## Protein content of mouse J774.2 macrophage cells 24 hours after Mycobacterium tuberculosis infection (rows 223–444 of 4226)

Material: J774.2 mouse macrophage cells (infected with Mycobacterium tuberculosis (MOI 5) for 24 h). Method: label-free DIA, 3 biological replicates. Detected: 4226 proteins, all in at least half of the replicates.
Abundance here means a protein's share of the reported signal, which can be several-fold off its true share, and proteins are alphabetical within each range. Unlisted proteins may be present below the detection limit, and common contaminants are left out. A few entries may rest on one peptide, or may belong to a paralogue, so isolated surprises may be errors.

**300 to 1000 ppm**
• Aars1 Alanine--tRNA ligase, cytoplasmic
• Acly ATP-citrate synthase
• Aco2 Aconitate hydratase, mitochondrial
• Actn4 Alpha-actinin-4
• Actr3 Actin-related protein 3
• Adss2 Adenylosuccinate synthetase isozyme 2
• Ak2 Adenylate kinase 2, mitochondrial
• Akr1a1 Aldo-keto reductase family 1 member A1
• Akr1b7 Aldo-keto reductase family 1 member B7
• Aldoc Fructose-bisphosphate aldolase C
• Anxa1 Annexin A1
• Anxa2 Annexin A2
• Anxa4 Annexin A4
• Anxa7 Annexin A7
• Ap2a1 AP-2 complex subunit alpha-1
• Aprt Adenine phosphoribosyltransferase
• Arpc1b Actin-related protein 2/3 complex subunit 1B
• Arpc2 Actin-related protein 2/3 complex subunit 2
• Arpc3 Actin-related protein 2/3 complex subunit 3
• Arpc4 Actin-related protein 2/3 complex subunit 4
• Asns Asparagine synthetase [glutamine-hydrolyzing]
• Atic Bifunctional purine biosynthesis protein ATIC
• Atp5f1c ATP synthase F(1) complex subunit gamma, mitochondrial
• Atp5if1 ATPase inhibitor, mitochondrial
• Atp5me ATP synthase F(0) complex subunit e, mitochondrial
• Atp5mf ATP synthase F(0) complex subunit f, mitochondrial
• Atp5pd ATP synthase peripheral stalk subunit d, mitochondrial
• Atp5po ATP synthase peripheral stalk subunit OSCP, mitochondrial
• Atp6v1b2 V-type proton ATPase subunit B, brain isoform
• Basp1 Brain acid soluble protein 1
• Bub3 Mitotic checkpoint protein BUB3
• C1qbp Complement component 1 Q subcomponent-binding protein, mitochondrial
• Caprin1 Caprin-1
• Capza2 F-actin-capping protein subunit alpha-2
• Capzb F-actin-capping protein subunit beta
• Cat Catalase
• Cbx3 Chromobox protein homolog 3
• Cct2 T-complex protein 1 subunit beta
• Cct4 T-complex protein 1 subunit delta
• Cct5 T-complex protein 1 subunit epsilon
• Cct7 T-complex protein 1 subunit eta
• Cd44 CD44 antigen
• Clic4 Chloride intracellular channel protein 4
• Cndp2 Cytosolic non-specific dipeptidase
• Copa Coatomer subunit alpha
• Cox4i1 Cytochrome c oxidase subunit 4 isoform 1, mitochondrial
• Cox5b Cytochrome c oxidase subunit 5B, mitochondrial
• Cse1l Exportin-2
• Cstb Cystatin-B
• Ctsb Cathepsin B
• Ctsd Cathepsin D
• Cyc1 Cytochrome c1, heme protein, mitochondrial
• Dbi Acyl-CoA-binding protein
• Ddb1 DNA damage-binding protein 1
• Ddost Dolichyl-diphosphooligosaccharide--protein glycosyltransferase 48 kDa subunit
• Ddx39a ATP-dependent RNA helicase DDX39A
• Ddx39b Spliceosome RNA helicase Ddx39b
• Ddx3x ATP-dependent RNA helicase DDX3X
• Ddx5 Probable ATP-dependent RNA helicase DDX5
• Dhx9 ATP-dependent RNA helicase A
• Dld Dihydrolipoyl dehydrogenase, mitochondrial
• Dpysl2 Dihydropyrimidinase-related protein 2
• Dstn Destrin
• Efhd2 EF-hand domain-containing protein D2
• Eftud2 116 kDa U5 small nuclear ribonucleoprotein component
• Ehd4 EH domain-containing protein 4
• Eif2s1 Eukaryotic translation initiation factor 2 subunit 1
• Eif2s2 Eukaryotic translation initiation factor 2 subunit 2
• Eif2s3x Eukaryotic translation initiation factor 2 subunit 3, X-linked
• Eif3a Eukaryotic translation initiation factor 3 subunit A
• Eif3c Eukaryotic translation initiation factor 3 subunit C
• Eif3f Eukaryotic translation initiation factor 3 subunit F
• Eif3j1/Eif3j2 Eukaryotic translation initiation factor 3 subunit J-A
• Eif4b Eukaryotic translation initiation factor 4B
• Eif4h Eukaryotic translation initiation factor 4H
• Elavl1 ELAV-like protein 1
• Eno2 Gamma-enolase
• Erp29 Endoplasmic reticulum resident protein 29
• Etf1 Eukaryotic peptide chain release factor subunit 1
• Etfa Electron transfer flavoprotein subunit alpha, mitochondrial
• Fabp5 Fatty acid-binding protein 5
• Fasn Fatty acid synthase
• Fau Ubiquitin-like FUBI-ribosomal protein eS30 fusion protein
• Fcer1g High affinity immunoglobulin epsilon receptor subunit gamma
• Fermt3 Fermitin family homolog 3
• Fkbp4 Peptidyl-prolyl cis-trans isomerase FKBP4
• Flna Filamin-A
• G3bp1 Ras GTPase-activating protein-binding protein 1
• G6pdx Glucose-6-phosphate 1-dehydrogenase X
• Ganab Neutral alpha-glucosidase AB
• Gars1 Glycine--tRNA ligase
• Gclm Glutamate--cysteine ligase regulatory subunit
• Gdi2 Rab GDP dissociation inhibitor beta
• Glo1 Lactoylglutathione lyase
• Gnai2 Guanine nucleotide-binding protein G(i) subunit alpha-2
• Gnb2 Guanine nucleotide-binding protein G(I)/G(S)/G(T) subunit beta-2
• Gnpda1 Glucosamine-6-phosphate deaminase 1
• Got1 Aspartate aminotransferase, cytoplasmic
• Gsn Gelsolin
• Gsr Glutathione reductase, mitochondrial
• Gsto1 Glutathione S-transferase omega-1
• H2-D1 H-2 class I histocompatibility antigen, D-D alpha chain
• H2-K1 H-2 class I histocompatibility antigen, K-D alpha chain
• Hcls1 Hematopoietic lineage cell-specific protein
• Hint1 Adenosine 5'-monophosphoramidase HINT1
• Hmgcs1 Hydroxymethylglutaryl-CoA synthase, cytoplasmic
• Hprt1 Hypoxanthine-guanine phosphoribosyltransferase
• Hspa4 Heat shock 70 kDa protein 4
• Hyou1 Hypoxia up-regulated protein 1
• Iars1 Isoleucine--tRNA ligase, cytoplasmic
• Idi1 Isopentenyl-diphosphate Delta-isomerase 1
• Ifitm3 Interferon-induced transmembrane protein 3
• Impdh2 Inosine-5'-monophosphate dehydrogenase 2
• Khsrp Far upstream element-binding protein 2
• Lamp2 Lysosome-associated membrane glycoprotein 2
• Lasp1 LIM and SH3 domain protein 1
• Lmnb1 Lamin-B1
• Mcm3 DNA replication licensing factor MCM3
• Mthfd2 Bifunctional methylenetetrahydrofolate dehydrogenase/cyclohydrolase, mitochondrial
• Mtpn Myotrophin
• Mvp Major vault protein
• Mybbp1a Myb-binding protein 1A
• Myl12b Myosin regulatory light chain 12B
• Nap1l1 Nucleosome assembly protein 1-like 1
• Nap1l4 Nucleosome assembly protein 1-like 4
• Nars1 Asparagine--tRNA ligase, cytoplasmic
• Ncf2 Neutrophil cytosol factor 2
• Nolc1 Nucleolar and coiled-body phosphoprotein 1
• Nono Non-POU domain-containing octamer-binding protein
• Nutf2 Nuclear transport factor 2
• Oat Ornithine aminotransferase, mitochondrial
• P4hb Protein disulfide-isomerase
• Pa2g4 Proliferation-associated protein 2G4
• Pdia6 Protein disulfide-isomerase A6
• Pebp1 Phosphatidylethanolamine-binding protein 1
• Pgls 6-phosphogluconolactonase
• Phb1 Prohibitin 1
• Phb2 Prohibitin-2
• Pla2g4a Cytosolic phospholipase A2
• Pls3 Plastin-3
• Ppib Peptidyl-prolyl cis-trans isomerase B
• Ppp1cc Serine/threonine-protein phosphatase PP1-gamma catalytic subunit
• Ppp2ca Serine/threonine-protein phosphatase 2A catalytic subunit alpha isoform
• Ppp2r1a Serine/threonine-protein phosphatase 2A 65 kDa regulatory subunit A alpha isoform
• Prdx3 Thioredoxin-dependent peroxide reductase, mitochondrial
• Prps1 Ribose-phosphate pyrophosphokinase 1
• Psat1 Phosphoserine aminotransferase
• Psma1 Proteasome subunit alpha type-1
• Psma3 Proteasome subunit alpha type-3
• Psma6 Proteasome subunit alpha type-6
• Psmc2 26S proteasome regulatory subunit 7
• Psmc3 26S proteasome regulatory subunit 6A
• Psme2 Proteasome activator complex subunit 2
• Psmg2 Proteasome assembly chaperone 2
• Ptbp1 Polypyrimidine tract-binding protein 1
• Ptms Parathymosin
• Ptpn6 Tyrosine-protein phosphatase non-receptor type 6
• Rab11b Ras-related protein Rab-11B
• Rab7a Ras-related protein Rab-7a
• Rac2 Ras-related C3 botulinum toxin substrate 2
• Ranbp1 Ran-specific GTPase-activating protein
• Rap1a Ras-related protein Rap-1A
• Rars1 Arginine--tRNA ligase, cytoplasmic
• Rbm3 RNA-binding protein 3
• Rcc2 Protein RCC2
• Rhog Rho-related GTP-binding protein RhoG
• Rpl13 Large ribosomal subunit protein eL13
• Rpl18a Large ribosomal subunit protein eL20
• Rpl19 Large ribosomal subunit protein eL19
• Rpl28 Large ribosomal subunit protein eL28
• Rpl35 Large ribosomal subunit protein uL29
• Rpl37a Large ribosomal subunit protein eL43
• Rpn1 Dolichyl-diphosphooligosaccharide--protein glycosyltransferase subunit 1
• Rpn2 Dolichyl-diphosphooligosaccharide--protein glycosyltransferase subunit 2
• Rps15 Small ribosomal subunit protein uS19
• Rps24 Small ribosomal subunit protein eS24
• Rps29 Small ribosomal subunit protein uS14
• Ruvbl1 RuvB-like 1
• Samhd1 Deoxynucleoside triphosphate triphosphohydrolase SAMHD1
• Sars1 Serine--tRNA ligase, cytoplasmic
• Sdhb Succinate dehydrogenase [ubiquinone] iron-sulfur subunit, mitochondrial
• Sfpq Splicing factor, proline- and glutamine-rich
• Sh3bgrl Adapter Sh3bgrl
• Snu13 NHP2-like protein 1
• Snx1 Sorting nexin-1
• Snx2 Sorting nexin-2
• Snx5 Sorting nexin-5
• Sod2 Superoxide dismutase [Mn], mitochondrial
• Sqstm1 Sequestosome-1
• Srsf1 Serine/arginine-rich splicing factor 1
• Srsf2 Serine/arginine-rich splicing factor 2
• Srsf3 Serine/arginine-rich splicing factor 3
• Srsf4 Serine/arginine-rich splicing factor 4
• Srsf6 Serine/arginine-rich splicing factor 6
• Ssb Lupus La protein homolog
• Ssr1 Translocon-associated protein subunit alpha
• St13 Hsc70-interacting protein
• Stip1 Stress-induced-phosphoprotein 1
• Suclg1 Succinate--CoA ligase [ADP/GDP-forming] subunit alpha, mitochondrial
• Syncrip Heterogeneous nuclear ribonucleoprotein Q
• Timm13 Mitochondrial import inner membrane translocase subunit Tim13
• Tln1 Talin-1
• Tpd52 Tumor protein D52
• Tpt1 Translationally-controlled tumor protein
• Tubb2b Tubulin beta-2B chain
• Txnl1 Thioredoxin-like protein 1
• U2af2 Splicing factor U2AF 65 kDa subunit
• Uap1l1 UDP-N-acetylhexosamine pyrophosphorylase-like protein 1
• Uba2 SUMO-activating enzyme subunit 2
• Ube2d3 Ubiquitin-conjugating enzyme E2 D3
• Ube2i SUMO-conjugating enzyme UBC9
• Ube2n Ubiquitin-conjugating enzyme E2 N
• Ube2v2 Ubiquitin-conjugating enzyme E2 variant 2
• Ugt1a7 UDP-glucuronosyltransferase 1A7
• Usp14 Ubiquitin carboxyl-terminal hydrolase 14
• Vapb Vesicle-associated membrane protein-associated protein B
• Vars1 Valine--tRNA ligase
• Vcp Transitional endoplasmic reticulum ATPase
• Vwa5a von Willebrand factor A domain-containing protein 5A
• Ybx1 Y-box-binding protein 1
• Ywhab 14-3-3 protein beta/alpha
• Ywhaq 14-3-3 protein theta